GOPC (PDZ domain-containing protein) in Gallus gallus

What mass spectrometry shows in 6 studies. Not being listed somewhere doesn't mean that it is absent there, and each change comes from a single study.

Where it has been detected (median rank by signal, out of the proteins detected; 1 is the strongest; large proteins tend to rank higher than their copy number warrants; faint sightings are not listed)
* chondrogenic micromass culture | no. 250 of 5900 (1 study)
* embryonic fibroblasts | no. 570 of 2300 (1 study)
* bursa of Fabricius (Gallus gallus with Reticuloendotheliosis virus) | no. 2400 of 5600 (1 study)
* brain | no. 2700 of 6300 (1 study)
* DT40 cells | no. 2700 of 6100 (1 study)
* liver | no. 3300 of 5300 (1 study)

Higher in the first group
* day 15 vs day 1 of chondrogenic culture — chondrogenic micromass cultures from chicken embryonic limb bud chondroprogenitor cells — 2.1-fold (n=3)
* day 6 vs day 1 of chondrogenic culture — chondrogenic micromass cultures from chicken embryonic limb bud chondroprogenitor cells — 1.6-fold (n=3)